## Polar metabolites detected in honey bee eggs from a British Columbia apiary in mid-May (positive-mode LC-MS)

Freshly laid eggs were collected in spring 2021 from queens heading field colonies kept by a beekeeper in British Columbia. Each sample pooled ten upright, young eggs, which were frozen on dry ice. A two-phase solvent extraction separated lipids from water-soluble metabolites, and the polar fraction was analysed by reversed-phase LC-MS in positive ion mode. Compounds were annotated by database matching, so names are tentative.

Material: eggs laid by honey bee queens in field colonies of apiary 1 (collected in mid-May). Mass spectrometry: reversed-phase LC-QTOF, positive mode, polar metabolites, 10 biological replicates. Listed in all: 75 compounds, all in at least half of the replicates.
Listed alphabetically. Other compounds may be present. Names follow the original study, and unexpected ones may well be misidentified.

• 1-Aminocyclopropane-1-carboxylic acid
• 2-Amino-1-phenylethanol
• 2-Deoxy-2,3-dehydro-N-acetylneuraminic acid
• 3'-AMP
• 3-Hydroxyproline
• 4-Guanidinobutyric acid
• 4-Hydroxybenzaldehyde
• 5-Aminopentanoic acid
• 8-Hydroxy-2'-deoxyguanosine
• 8-Oxo-dGMP
• Aminoisobutyric acid
• Anserine
• Arabitol
• Betaine
• CDP-choline
• Cinnamic acid
• Citrulline
• Cysteine-glutathione disulfide
• Deoxyadenosine
• Deoxyfructosyllysine
• Dimethylarginine
• Fructosyl-proline
• Galactose
• gamma-Glutamylglutamine
• Glutamylarginine
• Glutamylaspartic acid
• Glutamylphenylalanine
• Glycerophosphocholine
• Hexadecenoic acid
• Hexose phosphate
• Hydroxycinnamic acid
• Hypoxanthine
• Imidazolepropionic acid
• Isoleucine
• Isorhamnetin 3-rutinoside
• Kaempferol 3-glucoside-3''-rhamnoside
• Kaempferol 3-O-rhamnopyranosyl(1-2)-galactopyranoside-7-O-glucopyranoside
• Kestose
• LPC 18:1
• Lysine
• Lysylthreonine
• Melibiose
• Methionine
• Methylxanthine
• myo-Inositol
• N-Fructosyltyrosine
• N-Oleoyltyrosine
• N6,N6,N6-Trimethyllysine
• N6,N6-Dimethyllysine
• N6-Methyllysine
• N6-Succinyladenosine
• NAD+
• Nicotinic acid
• Peltatoside
• Phosphoarginine
• Phosphocholine
• Pipecolic acid
• Proline
• S-Adenosylmethionine
• S-Methylmethionine
• Serine
• Sorbitol
• Soyasaponin I
• Spermidine
• Spermine
• Stachyose
• Sucrose
• Threonine
• Thymine
• Trigonelline
• UDP
• Uracil
• Urocanic acid
• Valylglutamic acid
• Valylhydroxyproline

Alongside amino acids, methylated lysines, nucleotides and choline metabolites, the list holds plant-derived flavonoid glycosides such as kaempferol and isorhamnetin glycosides, plus plant oligosaccharides like kestose and stachyose. These most likely come from the pollen- and nectar-derived food that workers feed the queen and that she passes into her eggs.